**Bacteroides thetaiotaomicron BT_1986 (ribose-5-phosphate isomerase (EC 5.3.1.6))**

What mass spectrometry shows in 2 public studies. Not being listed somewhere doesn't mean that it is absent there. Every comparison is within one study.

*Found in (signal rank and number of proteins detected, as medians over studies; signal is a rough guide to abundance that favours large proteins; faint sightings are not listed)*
  cultured cells [no. 1200 of 2000 (2 studies, 1100 to 1300)]

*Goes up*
  Bacteroides thetaiotaomicron VPI-5482 cultures in minimal medium; egg-white protein vs yeast protein as sole carbon source: 5.8-fold (n=4)
  whole cells of Bacteroides thetaiotaomicron VPI-5482; BT1221 (G6PDH) deletion vs wild type: 6.7-fold (n=6)
  whole cells of Bacteroides thetaiotaomicron VPI-5482; rokA (glucokinase) deletion vs wild type: 5.3-fold (n=5)
  whole cells of Bacteroides thetaiotaomicron VPI-5482; rokA deletion in ppGpp0 background vs ppGpp0 alone: 2.1-fold (n=6)

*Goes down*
  Bacteroides thetaiotaomicron VPI-5482 cultures in minimal medium; yeast protein vs glucose as sole carbon source: 2.9-fold (n=3)
  whole cells of Bacteroides thetaiotaomicron VPI-5482; ppGpp0 in rokA deletion vs rokA deletion alone: 3.8-fold (n=5)